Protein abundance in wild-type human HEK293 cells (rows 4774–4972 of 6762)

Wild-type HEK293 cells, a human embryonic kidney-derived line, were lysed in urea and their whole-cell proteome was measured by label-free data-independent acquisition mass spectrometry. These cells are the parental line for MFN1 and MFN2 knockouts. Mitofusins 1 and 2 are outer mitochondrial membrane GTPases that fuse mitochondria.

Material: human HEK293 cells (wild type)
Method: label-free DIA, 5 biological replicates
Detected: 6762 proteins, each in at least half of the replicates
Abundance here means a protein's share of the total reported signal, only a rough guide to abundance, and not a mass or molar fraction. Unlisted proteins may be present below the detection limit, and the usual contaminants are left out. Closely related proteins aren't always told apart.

gene_name	abundance (ppm)	seen_in
HIP1	20	5/5
PBX1	20	5/5
MYL6B	20	5/5
TRAPPC13	20	5/5
USP33	20	5/5
TOM1	20	5/5
EXOC3	20	5/5
NUDT16	20	5/5
NADK	20	5/5
CHPF	20	5/5
PPIC	20	5/5
CTTNBP2NL	20	5/5
DTL	20	5/5
NRCAM	20	5/5
ATAD5	20	5/5
CAMK2B	20	5/5
NUMBL	20	5/5
MPV17L2	20	5/5
ZNF787	20	5/5
HAUS8	20	5/5
ZNF143	20	5/5
C15orf39	20	5/5
UIMC1	20	5/5
FBXO30	20	5/5
ELP4	20	5/5
SUV39H1	20	5/5
STX5	20	5/5
TAX1BP3	20	5/5
RLIG1	20	5/5
INPP5A	20	5/5
GTPBP8	20	5/5
SDC2	20	5/5
CEP76	20	5/5
FARP2	20	5/5
ZZEF1	20	5/5
MAPKAPK2	20	5/5
RFX5	20	5/5
HEATR6	20	5/5
DYRK1A	20	5/5
GLIPR2	20	5/5
SLC38A9	20	5/5
ATAD2B	20	5/5
OSBPL3	20	5/5
CHTF18	20	5/5
MORC3	20	5/5
ULK3	20	5/5
SGF29	20	5/5
AP3S2	20	5/5
CHCHD6	20	5/5
WDR91	20	5/5
ELP5	20	5/5
PTK2	20	5/5
CDYL	20	5/5
CDS2	20	5/5
SCFD2	20	5/5
UCK1	20	5/5
ANAPC10	20	5/5
MTMR2	20	5/5
CTU2	20	5/5
ADNP2	20	5/5
BAG4	20	5/5
WFS1	20	5/5
IBTK	20	5/5
AP3M2	20	5/5
ENPEP	20	5/5
CBL	20	5/5
ZKSCAN4	20	5/5
PTGR2	20	5/5
FHIP2A	20	5/5
SKI	20	5/5
SPECC1	20	5/5
PUS7L	20	5/5
MTFR1	20	5/5
YJU2	20	5/5
SPG7	20	5/5
TBC1D17	20	4/5
HMCES	20	5/5
STAM2	20	5/5
DDA1	20	5/5
RUSC1	20	5/5
TUBGCP6	20	5/5
CHML	20	5/5
CARMIL1	20	5/5
CRTC2	20	5/5
NLRX1	20	5/5
NCOR2	20	5/5
BCL11A	20	5/5
VPS50	20	5/5
SLC7A6	20	5/5
SMARCAD1	20	5/5
MPDZ	20	5/5
ACTR8	20	5/5
DYNLL2	20	5/5
MSMO1	20	5/5
ABCB6	20	5/5
VHL	20	5/5
GON4L	20	5/5
MTFR1L	20	5/5
CENPO	20	5/5
TAF5	19	5/5
WDR45	19	5/5
BTBD2	19	5/5
ARL14EP	19	5/5
OSBPL11	19	5/5
AP1G2	19	5/5
SLC30A6	19	5/5
TUT7	19	5/5
INTS8	19	5/5
COCH	19	5/5
SUMO3	19	5/5
TRIM11	19	5/5
FAM76B	19	5/5
WDR45B	19	5/5
PSMC3IP	19	5/5
DNAJC13	19	5/5
VPS41	19	5/5
CCDC106	19	5/5
POMGNT1	19	5/5
BMP2K	19	4/5
EXT2	19	5/5
WDR7	19	5/5
WDR13	19	5/5
SEPTIN3	19	5/5
ELL	19	5/5
RINT1	19	5/5
PMS1	19	5/5
MFN1	19	5/5
MYO9B	19	5/5
RAD51	19	5/5
ELL3	19	5/5
AKAP9	19	5/5
SEPHS2	19	5/5
NUF2	19	5/5
R3HCC1	19	5/5
EHHADH	19	5/5
MET	19	5/5
EFNB2	19	5/5
ULBP2	19	5/5
FHOD1	19	5/5
YIPF6	19	5/5
GOLGA4	19	5/5
DCP2	19	5/5
HIF1AN	19	5/5
MED9	19	5/5
USP28	19	5/5
CAPN7	19	5/5
CISD3	19	5/5
DENND11	19	5/5
FAM83D	19	5/5
RAD54L2	19	5/5
PAIP2	19	5/5
FADS1	19	5/5
NHSL3	19	5/5
IER3IP1	19	4/5
ASB6	19	5/5
NF2	19	5/5
NCR3LG1	19	5/5
SPECC1L	19	5/5
PRPF39	19	5/5
RAB38	19	5/5
ARID4B	19	5/5
EID2	19	4/5
ABHD16A	19	5/5
TMEM19	19	5/5
TMEM192	19	5/5
PLCB3	19	5/5
NCOA6	19	5/5
RPS6KA5	19	5/5
PTPMT1	19	5/5
ATAT1	19	5/5
RSBN1	19	5/5
MTO1	19	5/5
TIPIN	19	5/5
KDM1B	19	5/5
GALNT3	19	5/5
FIBP	19	5/5
RSBN1L	19	5/5
HDHD3	19	5/5
ARSA	19	5/5
MARCHF5	19	5/5
TTC28	19	5/5
TPRKB	19	5/5
SUPT7L	19	5/5
HYCC1	19	5/5
BCAR1	19	5/5
PRPF18	19	5/5
STAG1	19	5/5
ARRDC1	19	5/5
SIRT1	19	5/5
EAF1	19	5/5
ASIC1	19	5/5
ARHGAP22	19	5/5
RNF185	19	5/5
PPP2R5E	19	5/5
DFFB	19	5/5
DYM	19	5/5
ABL2	19	5/5
ZHX2	19	5/5
LRFN3	19	5/5